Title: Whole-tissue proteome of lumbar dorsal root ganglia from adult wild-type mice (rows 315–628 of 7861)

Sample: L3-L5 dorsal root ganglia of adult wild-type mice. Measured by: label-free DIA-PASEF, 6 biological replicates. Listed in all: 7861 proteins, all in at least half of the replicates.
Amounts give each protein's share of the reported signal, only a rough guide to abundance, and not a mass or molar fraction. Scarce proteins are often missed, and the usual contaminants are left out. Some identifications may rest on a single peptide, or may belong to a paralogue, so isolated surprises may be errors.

gene	accession	abundance (%)	found in
Lamb1	P02469	0.06	6/6
Stmn1	P54227	0.06	6/6
Hmgb1	P63158	0.059	6/6
Pdia4	P08003	0.059	6/6
Ogdh	Q60597	0.059	6/6
Eprs1	Q8CGC7	0.059	6/6
Hmgcs2	P54869	0.059	6/6
Rab11b	P46638	0.058	6/6
Hspa12a	Q8K0U4	0.058	6/6
Nedd4	P46935	0.058	6/6
Rab1A	Rab1A	0.058	6/6
Prdx6	O08709	0.058	6/6
Serpinb6	Q60854	0.058	6/6
Vat1l	Q80TB8	0.057	6/6
Psma5	Q9Z2U1	0.057	6/6
Ndufa13	Q9ERS2	0.057	6/6
Grb14	Q9JLM9	0.057	6/6
Rpl18a	P62717	0.057	6/6
Ezr/Msn/Rdx	P26040	0.057	6/6
Acly	Q91V92	0.057	6/6
Rac1	P63001	0.057	6/6
Tecr	Q9CY27	0.057	6/6
Hsd17b11	Q9EQ06	0.057	6/6
Rpl35a	O55142	0.057	6/6
Rpn2	Q9DBG6	0.056	6/6
Hspa9	P38647	0.056	6/6
Rab7a	P51150	0.056	6/6
Tufm	Q8BFR5	0.056	6/6
Tgfbi	P82198	0.056	6/6
Acadl	P51174	0.056	6/6
Anxa4/Anxa6	P97429	0.056	6/6
Rpl29	P47915	0.056	6/6
Mlec	Q6ZQI3	0.056	6/6
Dars1	Q922B2	0.056	6/6
Sfxn3	Q91V61	0.055	6/6
Fbxo2	Q80UW2	0.055	6/6
Hadha	Q8BMS1	0.055	6/6
Hnrnpc	Q9Z204	0.055	6/6
Cadm4	Q8R464	0.055	6/6
Rtn4	Q99P72	0.054	6/6
Hnrnpab	Q99020	0.054	6/6
Atp5pd	Q9DCX2	0.054	6/6
Cox5b	P19536	0.054	6/6
Nudc	O35685	0.054	6/6
Prdx5	P99029	0.054	6/6
Rps21	Q9CQR2	0.053	6/6
Nsf	P46460	0.053	6/6
Etfb	Q9DCW4	0.053	6/6
Ptges3	Q9R0Q7	0.053	6/6
Rps24	P62849	0.053	6/6
Rab1b	Q9D1G1	0.053	6/6
Tpt1	P63028	0.053	6/6
Atxn10	P28658	0.053	6/6
Fbn1	Q61554	0.053	6/6
G3bp2	P97379	0.053	6/6
Cct6a	P80317	0.052	6/6
Hnrnpl	Q8R081	0.052	6/6
Arl8a/Arl8b	Q8VEH3	0.052	6/6
Got1	P05201	0.052	6/6
Rufy3	Q9D394	0.052	6/6
Rps27/Rps27l	Q6ZWU9	0.052	6/6
H1-3	P43277	0.052	3/6
Atp6v1a	P50516	0.052	6/6
Thy1	P01831	0.052	6/6
Srsf1	Q6PDM2	0.051	6/6
Cct7	P80313	0.051	6/6
Pdia6	Q922R8	0.051	6/6
Ddah1	Q9CWS0	0.05	6/6
Lxn	P70202	0.05	6/6
Tmed9	Q99KF1	0.05	6/6
Tmed10	Q9D1D4	0.05	6/6
Ppp2r1a	Q76MZ3	0.05	6/6
Serpina3k	P07759	0.05	6/6
Psmb6	Q60692	0.05	6/6
Sod2	P09671	0.05	6/6
Eif2s1	Q6ZWX6	0.049	6/6
Slc25a12	Q8BH59	0.049	6/6
Fth1	P09528	0.049	6/6
Epb41l3	Q9WV92	0.049	6/6
Tubb2b	Q9CWF2	0.049	6/6
Vcl	Q64727	0.049	6/6
Bsg	P18572	0.048	6/6
Prdx3	P20108	0.048	6/6
Ddx3x/Ddx3y	Q62167	0.048	6/6
Reep5	Q60870	0.048	6/6
S100a9	P31725	0.048	6/6
Cct5	P80316	0.048	6/6
Ctsl	P06797	0.048	6/6
Mag	P20917	0.048	6/6
Caprin1	Q60865	0.048	6/6
Actr1a/Actr1b	P61164	0.048	6/6
Sars1	P26638	0.047	6/6
Mapk3	Q63844	0.047	6/6
Vdac3	Q60931	0.047	6/6
Vsnl1	P62761	0.047	6/6
Psma6	Q9QUM9	0.047	6/6
Hnrnpf/Hnrnph1/Hnrnph2	Q9Z2X1	0.047	6/6
Dnm1/Dnm2/Dnm3	P39053	0.047	6/6
Dnajb2/Dnajb6	Q9QYI5	0.047	6/6
Rpn1	Q91YQ5	0.047	6/6
Psma7	Q9Z2U0	0.047	6/6
Elavl2/Elavl3/Elavl4	Q60899	0.047	6/6
Itgb4	A2A863	0.046	6/6
Atp5f1e	P56382	0.046	6/6
Vwa1	Q8R2Z5	0.046	6/6
Dlst	Q9D2G2	0.046	6/6
Phgdh	Q61753	0.046	6/6
Pfkl/Pfkp	P12382	0.046	6/6
Rab5a/Rab5b/Rab5c	Q9CQD1	0.046	6/6
Rpl15	Q9CZM2	0.046	6/6
Lama4	P97927	0.046	6/6
Hadh	Q61425	0.046	6/6
Eif5a	P63242	0.046	6/6
Ddah2	Q99LD8	0.046	6/6
Csrp1	P97315	0.045	6/6
Rpl18	P35980	0.045	6/6
Slc25a1	Q8JZU2	0.045	6/6
Map1a	Q9QYR6	0.045	6/6
Slc16a1	P53986	0.045	6/6
Cds2	Q99L43	0.045	6/6
Prxl2a	Q9CYH2	0.045	6/6
Ehd2	Q8BH64	0.045	6/6
Arf5	P84084	0.045	6/6
Dpysl5	Q9EQF6	0.045	6/6
Ndufb3	Q9CQZ6	0.045	6/6
Atp6v1b2	P62814	0.045	6/6
Auh	Q9JLZ3	0.045	6/6
Iars1	Q8BU30	0.045	6/6
Phb2	O35129	0.045	6/6
Atp5if1	O35143	0.045	6/6
Dnajb11	Q99KV1	0.045	6/6
Usp5	P56399	0.045	6/6
Cat	P24270	0.045	6/6
Ndufs1	Q91VD9	0.044	6/6
Cpne6	Q9Z140	0.044	6/6
Actn4	P57780	0.044	6/6
Serpinh1	P19324	0.044	6/6
Stxbp1	O08599	0.044	6/6
Gnao1	P18872	0.044	6/6
Hacd3	Q8K2C9	0.044	6/6
Actg2	P63268	0.044	6/6
Hspa4	Q61316	0.044	6/6
Nid2	O88322	0.044	6/6
Septin7	O55131	0.043	6/6
H2ac20/Hist2h2aa1	Q64523	0.043	6/6
Ndufa4	Q62425	0.043	6/6
Aldoc	P05063	0.043	6/6
Eif4a2	P10630	0.043	6/6
Cap1	P40124	0.043	6/6
Col15a1	O35206	0.043	6/6
Cfl2	P45591	0.043	6/6
Apoe	P08226	0.043	6/6
Fh	P97807	0.043	6/6
Fbln5	Q9WVH9	0.043	6/6
C3	P01027	0.043	6/6
Rps12	P63323	0.043	6/6
Ddx5	Q61656	0.043	6/6
Pabpc1	P29341	0.042	6/6
Uqcrfs1	Q9CR68	0.042	6/6
Stxbp6	Q8R3T5	0.042	6/6
Ndufs7	Q9DC70	0.042	6/6
Gars1	Q9CZD3	0.042	6/6
Igh-3	Igh-3	0.042	6/6
Atp2a1/Atp2a2	Q8R429	0.042	6/6
Ckm	P07310	0.042	6/6
Skp1	Q9WTX5	0.042	6/6
Ptms	Q9D0J8	0.042	6/6
Akr1a1	Q9JII6	0.042	6/6
Tcp1	P11983	0.042	6/6
Lars1	Q8BMJ2	0.042	6/6
Col4a1	P02463	0.042	6/6
Kif5a/Kif5b/Kif5c	P33175	0.042	6/6
Cdc42	P60766	0.042	6/6
Rap1gds1	E9Q912	0.042	6/6
Bcam	Q9R069	0.042	6/6
Psmb5	O55234	0.042	6/6
Serpina1d	Q00897	0.041	6/6
Capns1	O88456	0.041	6/6
Atp1b3	P97370	0.041	6/6
Gnaq	P21279	0.041	6/6
Rab14	Q91V41	0.041	6/6
Sfpq	Q8VIJ6	0.04	6/6
Nipsnap1	O55125	0.04	6/6
Pgd	Q9DCD0	0.04	6/6
Pllp	Q9DCU2	0.04	6/6
Ttr	P07309	0.04	6/6
Idh1	O88844	0.04	6/6
Npm1	Q61937	0.04	6/6
Crip2	Q9DCT8	0.04	6/6
Actn1/Actn4	Q7TPR4	0.04	6/6
Nono	Q99K48	0.04	6/6
Pgm2l1	Q8CAA7	0.04	6/6
Myl12b/Myl9	Q3THE2	0.04	6/6
Dag1	Q62165	0.04	6/6
Rpl10	Q6ZWV3	0.04	6/6
Gatd3a	Gatd3a	0.039	6/6
S100b	P50114	0.039	6/6
Oxct1	Q9D0K2	0.039	6/6
Ube2n	P61089	0.039	6/6
Pcbp1	P60335	0.039	6/6
Serpina1b/Serpina1d/Serpina1e	P22599	0.039	6/6
Snx6	Q6P8X1	0.039	6/6
Gstm1	P10649	0.039	6/6
Rer1	Q9CQU3	0.039	6/6
Hdgf	P51859	0.039	6/6
Ndufb10	Q9DCS9	0.039	6/6
Dnm1l	Q8K1M6	0.039	6/6
Ganab	Q8BHN3	0.039	6/6
Ndufs3	Q9DCT2	0.039	6/6
Ncl	P09405	0.039	6/6
Myh11/Myh9	O08638	0.038	6/6
Apod	P51910	0.038	6/6
Vapb	Q9QY76	0.038	6/6
Clta	O08585	0.038	6/6
Clic1	Q9Z1Q5	0.038	6/6
Ncam1	P13595	0.038	6/6
Cisd1	Q91WS0	0.038	6/6
Sdha	Q8K2B3	0.038	6/6
Rps10	P63325	0.038	6/6
Ndufab1	Q9CR21	0.038	6/6
Rars1	Q9D0I9	0.038	6/6
Pfkm	P47857	0.038	6/6
Fkbp4	P30416	0.038	6/6
Psmb4	P99026	0.038	6/6
Txnl1	Q8CDN6	0.038	6/6
Akr1b1	P45376	0.037	6/6
Bgn	P28653	0.037	6/6
Basp1	Q91XV3	0.037	6/6
Copb2	O55029	0.037	6/6
Extl2	Q9ES89	0.037	6/6
Oat	P29758	0.037	6/6
Rps27l	Q6ZWY3	0.037	6/6
Mapk1	P63085	0.037	6/6
Sri	Q6P069	0.037	6/6
Phf24	Q80TL4	0.037	6/6
Gcc2	Q8CHG3	0.037	6/6
Sucla2	Q9Z2I9	0.037	6/6
Hp1bp3	Q3TEA8	0.037	6/6
Dync1i2	O88487	0.037	6/6
Ddost	O54734	0.037	6/6
Septin11/Septin6/Septin8	Q8C1B7	0.037	6/6
Rab3a	P63011	0.036	6/6
Rbmx/Rbmxl1	Q9WV02	0.036	6/6
Pa2g4	P50580	0.036	6/6
Bcap31	Q61335	0.036	6/6
Vps35	Q9EQH3	0.036	6/6
Sbspon	Q3UPR9	0.036	6/6
Wdr1	O88342	0.036	6/6
Cyb5b	Q9CQX2	0.036	6/6
Endod1	Q8C522	0.036	6/6
Aimp1	P31230	0.036	6/6
Galc	P54818	0.036	6/6
Jam3	Q9D8B7	0.036	6/6
Gstp1	P19157	0.036	6/6
Abhd12	Q99LR1	0.036	6/6
Psma4	Q9R1P0	0.036	6/6
Atp5me	Q06185	0.035	6/6
Farsb	Q9WUA2	0.035	6/6
Cndp2	Q9D1A2	0.035	6/6
Ddx39a/Ddx39b	Q8VDW0	0.035	6/6
Col12a1	Q60847	0.035	6/6
Aspa	Q8R3P0	0.035	6/6
Kif5b	Q61768	0.035	6/6
Slc9a3r1	Slc9a3r1	0.035	6/6
Gpd1	P13707	0.035	6/6
Camk2d	Q6PHZ2	0.035	6/6
Rtcb	Q99LF4	0.035	6/6
Kif21a	Q9QXL2	0.035	6/6
Tollip	Q9QZ06	0.035	6/6
Rab5c	P35278	0.035	6/6
Cpa3	P15089	0.035	6/6
Myh9	Q8VDD5	0.035	6/6
Fhl1	P97447	0.035	6/6
Ahsg	P29699	0.035	6/6
Ndufa9	Q9DC69	0.035	6/6
Srsf3	P84104	0.034	6/6
Pcbp3	P57722	0.034	6/6
Myh10/Myh9	Q61879	0.034	6/6
Gnb2	P62880	0.034	6/6
Ces1/Ces1c/Ces1d	Q8VCC2	0.034	6/6
Aldh9a1	Q9JLJ2	0.034	6/6
Arpc4	P59999	0.034	6/6
Hsd17b10	O08756	0.034	6/6
Itga6	Q61739	0.034	6/6
Serpina1e	Q00898	0.034	6/6
Ndufs8	Q8K3J1	0.034	6/6
Cyc1	Q9D0M3	0.034	6/6
Uso1	Q9Z1Z0	0.034	6/6
Prkcd	P28867	0.034	6/6
Tmsb10	Q6ZWY8	0.034	6/6
Sec22b	O08547	0.034	6/6
Srsf7	Q8BL97	0.034	6/6
Lamp1	P11438	0.034	6/6
Ddx47	Q9CWX9	0.034	6/6
Cdipt	Q8VDP6	0.034	6/6
Rpl36a	P83882	0.034	6/6
Rpl38	Q9JJI8	0.034	6/6
Pdcd6ip	Q9WU78	0.034	6/6
Uqcrb	Q9D855	0.033	6/6
Add1	Q9QYC0	0.033	6/6
Ndufa12	Q7TMF3	0.033	6/6
Serbp1	Q9CY58	0.033	6/6
Capn2	O08529	0.033	6/6
Rps17	P63276	0.033	6/6
Erp29	P57759	0.033	6/6
Itgb1	P09055	0.033	6/6
Hyou1	Q9JKR6	0.033	6/6
Psmc3	O88685	0.033	6/6
Entpd2	O55026	0.033	6/6
Snrpd2	P62317	0.033	6/6
Itih5	Q8BJD1	0.033	6/6
Ube2v1/Ube2v2	Q9CZY3	0.033	6/6
Psmc1	P62192	0.033	6/6
Glg1	Q61543	0.033	6/6